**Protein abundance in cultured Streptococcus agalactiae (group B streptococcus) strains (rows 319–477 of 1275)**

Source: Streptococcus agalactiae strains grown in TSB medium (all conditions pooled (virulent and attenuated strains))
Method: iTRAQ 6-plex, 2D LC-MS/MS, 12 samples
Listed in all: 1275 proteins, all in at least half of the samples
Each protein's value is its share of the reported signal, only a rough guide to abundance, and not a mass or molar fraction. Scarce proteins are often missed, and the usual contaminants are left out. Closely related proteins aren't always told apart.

{"rank": 319, "gene or accession": "WP_000031278.1", "protein name": "Fe-S cluster assembly protein SufD", "abundance (%)": 0.095}
{"rank": 320, "gene or accession": "WP_000192686.1", "protein name": "ABC transporter ATP-binding protein", "abundance (%)": 0.095}
{"rank": 321, "gene or accession": "WP_000028893.1", "protein name": "tRNA uridine-5-carboxymethylaminomethyl(34) synthesis GTPase MnmE", "abundance (%)": 0.095}
{"rank": 322, "gene or accession": "WP_000793624.1", "protein name": "ornithine carbamoyltransferase", "abundance (%)": 0.095}
{"rank": 323, "gene or accession": "WP_000516700.1", "protein name": "undecaprenyldiphospho-muramoylpentapeptide beta-N- acetylglucosaminyltransferase", "abundance (%)": 0.095}
{"rank": 324, "gene or accession": "WP_000143229.1", "protein name": "helicase-exonuclease AddAB subunit AddA", "abundance (%)": 0.094}
{"rank": 325, "gene or accession": "WP_001185391.1", "protein name": "aminoacyltransferase", "abundance (%)": 0.094}
{"rank": 326, "gene or accession": "WP_000044616.1", "protein name": "efflux RND transporter periplasmic adaptor subunit", "abundance (%)": 0.094}
{"rank": 327, "gene or accession": "WP_000073770.1", "protein name": "bifunctional N-acetylglucosamine-1-phosphate uridyltransferase/glucosamine-1-phosphate acetyltransferase", "abundance (%)": 0.094}
{"rank": 328, "gene or accession": "WP_000405388.1", "protein name": "ribonuclease Z", "abundance (%)": 0.093}
{"rank": 329, "gene or accession": "hisS", "protein name": "Histidine--tRNA ligase", "abundance (%)": 0.093}
{"rank": 330, "gene or accession": "WP_000443582.1", "protein name": "DUF1797 domain-containing protein", "abundance (%)": 0.092}
{"rank": 331, "gene or accession": "WP_000628861.1", "protein name": "ATP-dependent helicase", "abundance (%)": 0.092}
{"rank": 332, "gene or accession": "WP_000230695.1", "protein name": "3-oxoacyl-ACP synthase III", "abundance (%)": 0.092}
{"rank": 333, "gene or accession": "WP_001060323.1", "protein name": "endonuclease MutS2", "abundance (%)": 0.092}
{"rank": 334, "gene or accession": "WP_000858929.1", "protein name": "5'-nucleotidase, lipoprotein e(P4) family", "abundance (%)": 0.092}
{"rank": 335, "gene or accession": "WP_000197417.1", "protein name": "tyrosine protein kinase", "abundance (%)": 0.092}
{"rank": 336, "gene or accession": "WP_000038755.1", "protein name": "glycine--tRNA ligase subunit alpha", "abundance (%)": 0.092}
{"rank": 337, "gene or accession": "WP_000818887.1", "protein name": "amino acid ABC transporter ATP-binding protein", "abundance (%)": 0.092}
{"rank": 338, "gene or accession": "WP_000089135.1", "protein name": "RNA helicase", "abundance (%)": 0.092}
{"rank": 339, "gene or accession": "lacD", "protein name": "Tagatose 1,6-diphosphate aldolase", "abundance (%)": 0.091}
{"rank": 340, "gene or accession": "WP_000818772.1", "protein name": "transcription elongation factor GreA", "abundance (%)": 0.091}
{"rank": 341, "gene or accession": "WP_000615920.1", "protein name": "50S ribosomal protein L14", "abundance (%)": 0.091}
{"rank": 342, "gene or accession": "WP_000582668.1", "protein name": "bifunctional glutamate--cysteine ligase GshA/glutathione synthetase GshB", "abundance (%)": 0.09}
{"rank": 343, "gene or accession": "WP_000204782.1", "protein name": "hypothetical protein", "abundance (%)": 0.09}
{"rank": 344, "gene or accession": "WP_000670189.1", "protein name": "NAD(P)H nitroreductase", "abundance (%)": 0.089}
{"rank": 345, "gene or accession": "WP_001080265.1", "protein name": "BMP family ABC transporter substrate-binding protein", "abundance (%)": 0.089}
{"rank": 346, "gene or accession": "WP_001018249.1", "protein name": "30S ribosomal protein S15", "abundance (%)": 0.087}
{"rank": 347, "gene or accession": "WP_000244033.1", "protein name": "aminopeptidase", "abundance (%)": 0.087}
{"rank": 348, "gene or accession": "thiI", "protein name": "Probable tRNA sulfurtransferase", "abundance (%)": 0.087}
{"rank": 349, "gene or accession": "WP_000737087.1", "protein name": "LD-carboxypeptidase", "abundance (%)": 0.087}
{"rank": 350, "gene or accession": "WP_000717326.1", "protein name": "glycine cleavage system protein H", "abundance (%)": 0.086}
{"rank": 351, "gene or accession": "WP_000497687.1", "protein name": "50S ribosomal protein L24", "abundance (%)": 0.086}
{"rank": 352, "gene or accession": "WP_001033069.1", "protein name": "capsular polysaccharide biosynthesis protein CpsC", "abundance (%)": 0.086}
{"rank": 353, "gene or accession": "WP_000981010.1", "protein name": "2-C-methyl-D-erythritol 4-phosphate cytidylyltransferase", "abundance (%)": 0.085}
{"rank": 354, "gene or accession": "WP_000246611.1", "protein name": "type I DNA topoisomerase", "abundance (%)": 0.085}
{"rank": 355, "gene or accession": "WP_000818341.1", "protein name": "RNA polymerase sigma factor RpoD", "abundance (%)": 0.084}
{"rank": 356, "gene or accession": "WP_000130593.1", "protein name": "uracil-DNA glycosylase", "abundance (%)": 0.084}
{"rank": 357, "gene or accession": "WP_001263956.1", "protein name": "glucosamine-6-phosphate deaminase", "abundance (%)": 0.084}
{"rank": 358, "gene or accession": "thiM", "protein name": "Hydroxyethylthiazole kinase", "abundance (%)": 0.084}
{"rank": 359, "gene or accession": "WP_001286939.1", "protein name": "exodeoxyribonuclease VII large subunit", "abundance (%)": 0.084}
{"rank": 360, "gene or accession": "rpiA", "protein name": "Ribose-5-phosphate isomerase A", "abundance (%)": 0.083}
{"rank": 361, "gene or accession": "WP_000507056.1", "protein name": "DUF965 domain-containing protein", "abundance (%)": 0.082}
{"rank": 362, "gene or accession": "WP_000221826.1", "protein name": "pyridoxal phosphate-dependent aminotransferase", "abundance (%)": 0.082}
{"rank": 363, "gene or accession": "ligA", "protein name": "DNA ligase", "abundance (%)": 0.081}
{"rank": 364, "gene or accession": "WP_000647416.1", "protein name": "Nif3-like dinuclear metal center hexameric protein", "abundance (%)": 0.08}
{"rank": 365, "gene or accession": "WP_000032379.1", "protein name": "methionine import ATP-binding protein MetN", "abundance (%)": 0.08}
{"rank": 366, "gene or accession": "WP_000280831.1", "protein name": "lipoate--protein ligase A", "abundance (%)": 0.08}
{"rank": 367, "gene or accession": "WP_000162771.1", "protein name": "ferrichrome ABC transporter substrate-binding protein", "abundance (%)": 0.08}
{"rank": 368, "gene or accession": "WP_000964162.1", "protein name": "2-dehydropantoate 2-reductase", "abundance (%)": 0.079}
{"rank": 369, "gene or accession": "WP_000673642.1", "protein name": "NAD(P)H-dependent oxidoreductase", "abundance (%)": 0.079}
{"rank": 370, "gene or accession": "WP_000065534.1", "protein name": "DNA topoisomerase IV subunit A", "abundance (%)": 0.079}
{"rank": 371, "gene or accession": "WP_000139154.1", "protein name": "dTDP-4-keto-6-deoxy-D-glucose epimerase", "abundance (%)": 0.079}
{"rank": 372, "gene or accession": "WP_000594101.1", "protein name": "Cof-type HAD-IIB family hydrolase", "abundance (%)": 0.079}
{"rank": 373, "gene or accession": "WP_000170504.1", "protein name": "hypothetical protein", "abundance (%)": 0.079}
{"rank": 374, "gene or accession": "WP_000354298.1", "protein name": "acetyl-CoA carboxylase biotin carboxyl carrier protein", "abundance (%)": 0.079}
{"rank": 375, "gene or accession": "WP_000868274.1", "protein name": "UTP--glucose-1-phosphate uridylyltransferase", "abundance (%)": 0.079}
{"rank": 376, "gene or accession": "cinA", "protein name": "Putative competence-damage inducible protein", "abundance (%)": 0.078}
{"rank": 377, "gene or accession": "WP_000053152.1", "protein name": "amino acid ABC transporter ATP-binding protein", "abundance (%)": 0.078}
{"rank": 378, "gene or accession": "WP_000946330.1", "protein name": "phosphate transport system regulatory protein PhoU", "abundance (%)": 0.078}
{"rank": 379, "gene or accession": "WP_001162959.1", "protein name": "thioredoxin", "abundance (%)": 0.078}
{"rank": 380, "gene or accession": "WP_000152823.1", "protein name": "homoserine dehydrogenase", "abundance (%)": 0.078}
{"rank": 381, "gene or accession": "WP_000640758.1", "protein name": "1-phosphofructokinase", "abundance (%)": 0.077}
{"rank": 382, "gene or accession": "WP_000034838.1", "protein name": "DegV family protein", "abundance (%)": 0.077}
{"rank": 383, "gene or accession": "WP_000590620.1", "protein name": "DNA-binding response regulator", "abundance (%)": 0.077}
{"rank": 384, "gene or accession": "WP_000005475.1", "protein name": "acetolactate decarboxylase", "abundance (%)": 0.076}
{"rank": 385, "gene or accession": "WP_000143135.1", "protein name": "DegV family protein", "abundance (%)": 0.076}
{"rank": 386, "gene or accession": "WP_000197731.1", "protein name": "glycogen/starch/alpha-glucan family phosphorylase", "abundance (%)": 0.076}
{"rank": 387, "gene or accession": "WP_000796925.1", "protein name": "GTP-binding protein", "abundance (%)": 0.076}
{"rank": 388, "gene or accession": "WP_000331497.1", "protein name": "50S ribosomal protein L17", "abundance (%)": 0.075}
{"rank": 389, "gene or accession": "WP_001294263.1", "protein name": "mannose-6-phosphate isomerase, class I", "abundance (%)": 0.075}
{"rank": 390, "gene or accession": "WP_000037098.1", "protein name": "DUF2969 domain-containing protein", "abundance (%)": 0.075}
{"rank": 391, "gene or accession": "WP_000192732.1", "protein name": "tRNA dihydrouridine synthase DusB", "abundance (%)": 0.074}
{"rank": 392, "gene or accession": "WP_001281323.1", "protein name": "glutamyl aminopeptidase", "abundance (%)": 0.074}
{"rank": 393, "gene or accession": "WP_000323544.1", "protein name": "TIGR01457 family HAD-type hydrolase", "abundance (%)": 0.074}
{"rank": 394, "gene or accession": "cysS", "protein name": "Cysteine--tRNA ligase", "abundance (%)": 0.073}
{"rank": 395, "gene or accession": "WP_000840701.1", "protein name": "ribose-phosphate diphosphokinase", "abundance (%)": 0.073}
{"rank": 396, "gene or accession": "WP_000049317.1", "protein name": "gfo/Idh/MocA family oxidoreductase", "abundance (%)": 0.073}
{"rank": 397, "gene or accession": "WP_000121094.1", "protein name": "ABC transporter ATP-binding protein", "abundance (%)": 0.073}
{"rank": 398, "gene or accession": "WP_000700691.1", "protein name": "HD domain-containing protein", "abundance (%)": 0.073}
{"rank": 399, "gene or accession": "WP_000667368.1", "protein name": "enoyl-CoA hydratase", "abundance (%)": 0.072}
{"rank": 400, "gene or accession": "WP_000638897.1", "protein name": "cysteine desulfurase", "abundance (%)": 0.072}
{"rank": 401, "gene or accession": "cmk", "protein name": "Cytidylate kinase", "abundance (%)": 0.072}
{"rank": 402, "gene or accession": "WP_000966817.1", "protein name": "zinc metalloprotease HtpX", "abundance (%)": 0.072}
{"rank": 403, "gene or accession": "WP_000707048.1", "protein name": "3-dehydroquinase", "abundance (%)": 0.072}
{"rank": 404, "gene or accession": "WP_000037468.1", "protein name": "hypothetical protein", "abundance (%)": 0.072}
{"rank": 405, "gene or accession": "WP_000589162.1", "protein name": "ABC transporter ATP-binding protein", "abundance (%)": 0.072}
{"rank": 406, "gene or accession": "WP_000217076.1", "protein name": "transcriptional regulator", "abundance (%)": 0.071}
{"rank": 407, "gene or accession": "WP_000900651.1", "protein name": "RIP metalloprotease RseP", "abundance (%)": 0.071}
{"rank": 408, "gene or accession": "WP_000775731.1", "protein name": "50S ribosomal protein L29", "abundance (%)": 0.071}
{"rank": 409, "gene or accession": "WP_000447063.1", "protein name": "type VII secretion protein EssB", "abundance (%)": 0.071}
{"rank": 410, "gene or accession": "WP_000165475.1", "protein name": "tryptophan--tRNA ligase", "abundance (%)": 0.07}
{"rank": 411, "gene or accession": "WP_000193363.1", "protein name": "phosphate ABC transporter ATP-binding protein", "abundance (%)": 0.07}
{"rank": 412, "gene or accession": "murE", "protein name": "UDP-N-acetylmuramoyl-L-alanyl-D-glutamate--L-lysine ligase", "abundance (%)": 0.07}
{"rank": 413, "gene or accession": "WP_000312256.1", "protein name": "GntR family transcriptional regulator", "abundance (%)": 0.069}
{"rank": 414, "gene or accession": "WP_001274006.1", "protein name": "30S ribosomal protein S20", "abundance (%)": 0.069}
{"rank": 415, "gene or accession": "WP_000777517.1", "protein name": "UDP-N-acetylmuramoyl-tripeptide--D-alanyl-D-alanine ligase", "abundance (%)": 0.069}
{"rank": 416, "gene or accession": "WP_000093960.1", "protein name": "peptide ABC transporter substrate-binding protein", "abundance (%)": 0.069}
{"rank": 417, "gene or accession": "WP_001068667.1", "protein name": "50S ribosomal protein L19", "abundance (%)": 0.069}
{"rank": 418, "gene or accession": "WP_000649191.1", "protein name": "alcohol dehydrogenase AdhP", "abundance (%)": 0.069}
{"rank": 419, "gene or accession": "WP_000689757.1", "protein name": "5'-methylthioadenosine/adenosylhomocysteine nucleosidase", "abundance (%)": 0.069}
{"rank": 420, "gene or accession": "WP_001140791.1", "protein name": "hypothetical protein", "abundance (%)": 0.069}
{"rank": 421, "gene or accession": "WP_000761620.1", "protein name": "DegV family protein", "abundance (%)": 0.069}
{"rank": 422, "gene or accession": "WP_000920253.1", "protein name": "DeoR/GlpR transcriptional regulator", "abundance (%)": 0.068}
{"rank": 423, "gene or accession": "rsmA", "protein name": "Ribosomal RNA small subunit methyltransferase A", "abundance (%)": 0.068}
{"rank": 424, "gene or accession": "WP_000406233.1", "protein name": "serine/threonine-protein phosphatase", "abundance (%)": 0.068}
{"rank": 425, "gene or accession": "WP_000438899.1", "protein name": "peptide-methionine (S)-S-oxide reductase", "abundance (%)": 0.068}
{"rank": 426, "gene or accession": "guaC", "protein name": "GMP reductase", "abundance (%)": 0.068}
{"rank": 427, "gene or accession": "WP_000766632.1", "protein name": "NAD(P)H-dependent oxidoreductase", "abundance (%)": 0.068}
{"rank": 428, "gene or accession": "WP_000584913.1", "protein name": "ABC transporter ATP-binding protein", "abundance (%)": 0.068}
{"rank": 429, "gene or accession": "WP_000659926.1", "protein name": "ribonuclease R", "abundance (%)": 0.068}
{"rank": 430, "gene or accession": "WP_000960950.1", "protein name": "50S ribosomal protein L16", "abundance (%)": 0.068}
{"rank": 431, "gene or accession": "WP_000938272.1", "protein name": "PhzF family phenazine biosynthesis protein", "abundance (%)": 0.067}
{"rank": 432, "gene or accession": "WP_000823056.1", "protein name": "bifunctional pyrimidine operon transcriptional regulator/uracil phosphoribosyltransferase", "abundance (%)": 0.067}
{"rank": 433, "gene or accession": "WP_000159251.1", "protein name": "NAD(P)H-dependent oxidoreductase", "abundance (%)": 0.067}
{"rank": 434, "gene or accession": "WP_000191849.1", "protein name": "cold-shock protein", "abundance (%)": 0.067}
{"rank": 435, "gene or accession": "WP_001227823.1", "protein name": "uridine kinase", "abundance (%)": 0.067}
{"rank": 436, "gene or accession": "WP_000699858.1", "protein name": "glycogen synthase", "abundance (%)": 0.067}
{"rank": 437, "gene or accession": "WP_000981511.1", "protein name": "YbaB/EbfC family nucleoid-associated protein", "abundance (%)": 0.066}
{"rank": 438, "gene or accession": "WP_000167813.1", "protein name": "non-canonical purine NTP pyrophosphatase", "abundance (%)": 0.066}
{"rank": 439, "gene or accession": "WP_000772298.1", "protein name": "ATP-dependent helicase/deoxyribonuclease subunit B", "abundance (%)": 0.066}
{"rank": 440, "gene or accession": "WP_001173889.1", "protein name": "cell division ATP-binding protein FtsE", "abundance (%)": 0.066}
{"rank": 441, "gene or accession": "WP_000956420.1", "protein name": "glutamine amidotransferase", "abundance (%)": 0.066}
{"rank": 442, "gene or accession": "WP_000390727.1", "protein name": "peptide chain release factor 2", "abundance (%)": 0.066}
{"rank": 443, "gene or accession": "WP_000657514.1", "protein name": "signal peptidase I", "abundance (%)": 0.066}
{"rank": 444, "gene or accession": "WP_000960180.1", "protein name": "DNA recombination protein RmuC", "abundance (%)": 0.066}
{"rank": 445, "gene or accession": "WP_001200719.1", "protein name": "alcohol dehydrogenase", "abundance (%)": 0.066}
{"rank": 446, "gene or accession": "WP_000137498.1", "protein name": "bifunctional methylenetetrahydrofolate dehydrogenase/methenyltetrahydrofolate cyclohydrolase", "abundance (%)": 0.065}
{"rank": 447, "gene or accession": "WP_000747943.1", "protein name": "ArgR family transcriptional regulator", "abundance (%)": 0.065}
{"rank": 448, "gene or accession": "WP_000762189.1", "protein name": "gfo/Idh/MocA family oxidoreductase", "abundance (%)": 0.065}
{"rank": 449, "gene or accession": "WP_000240773.1", "protein name": "signal peptidase I", "abundance (%)": 0.065}
{"rank": 450, "gene or accession": "WP_000779461.1", "protein name": "MBL fold metallo-hydrolase", "abundance (%)": 0.064}
{"rank": 451, "gene or accession": "WP_000910184.1", "protein name": "thiaminase II", "abundance (%)": 0.064}
{"rank": 452, "gene or accession": "WP_000438314.1", "protein name": "nucleoside-diphosphate kinase", "abundance (%)": 0.064}
{"rank": 453, "gene or accession": "WP_001002583.1", "protein name": "DUF2130 domain-containing protein", "abundance (%)": 0.064}
{"rank": 454, "gene or accession": "WP_000690159.1", "protein name": "dihydropteroate synthase", "abundance (%)": 0.064}
{"rank": 455, "gene or accession": "WP_000113632.1", "protein name": "FadR family transcriptional regulator", "abundance (%)": 0.064}
{"rank": 456, "gene or accession": "WP_000573351.1", "protein name": "", "abundance (%)": 0.064}
{"rank": 457, "gene or accession": "WP_000664851.1", "protein name": "class I SAM-dependent RNA methyltransferase", "abundance (%)": 0.064}
{"rank": 458, "gene or accession": "WP_000715537.1", "protein name": "ribosome-binding factor A", "abundance (%)": 0.064}
{"rank": 459, "gene or accession": "WP_000818141.1", "protein name": "50S ribosomal protein L22", "abundance (%)": 0.064}
{"rank": 460, "gene or accession": "WP_000661823.1", "protein name": "LicD family protein", "abundance (%)": 0.063}
{"rank": 461, "gene or accession": "WP_000863504.1", "protein name": "cysteine desulfurase", "abundance (%)": 0.063}
{"rank": 462, "gene or accession": "dnaJ", "protein name": "Chaperone protein DnaJ", "abundance (%)": 0.063}
{"rank": 463, "gene or accession": "WP_000003861.1", "protein name": "guanylate kinase", "abundance (%)": 0.063}
{"rank": 464, "gene or accession": "WP_000768250.1", "protein name": "O-sialoglycoprotein endopeptidase", "abundance (%)": 0.063}
{"rank": 465, "gene or accession": "WP_000216447.1", "protein name": "Asp23/Gls24 family envelope stress response protein", "abundance (%)": 0.063}
{"rank": 466, "gene or accession": "WP_000819766.1", "protein name": "DHH family phosphoesterase", "abundance (%)": 0.063}
{"rank": 467, "gene or accession": "mecA", "protein name": "Adapter protein MecA", "abundance (%)": 0.063}
{"rank": 468, "gene or accession": "WP_000843627.1", "protein name": "primosomal protein DnaI", "abundance (%)": 0.062}
{"rank": 469, "gene or accession": "WP_001288927.1", "protein name": "DUF2273 domain-containing protein", "abundance (%)": 0.062}
{"rank": 470, "gene or accession": "WP_000493859.1", "protein name": "riboflavin synthase", "abundance (%)": 0.062}
{"rank": 471, "gene or accession": "WP_000140249.1", "protein name": "anaerobic ribonucleoside-triphosphate reductase", "abundance (%)": 0.062}
{"rank": 472, "gene or accession": "WP_000285508.1", "protein name": "aminoacyltransferase", "abundance (%)": 0.062}
{"rank": 473, "gene or accession": "WP_000590333.1", "protein name": "TatD family deoxyribonuclease", "abundance (%)": 0.062}
{"rank": 474, "gene or accession": "WP_001233828.1", "protein name": "hypothetical protein", "abundance (%)": 0.061}
{"rank": 475, "gene or accession": "WP_000478794.1", "protein name": "chromosome segregation protein SMC", "abundance (%)": 0.061}
{"rank": 476, "gene or accession": "WP_001873466.1", "protein name": "hydroxymethylglutaryl-CoA synthase", "abundance (%)": 0.061}
{"rank": 477, "gene or accession": "WP_000717630.1", "protein name": "UDP-N-acetylglucosamine 2-epimerase (hydrolyzing)", "abundance (%)": 0.061}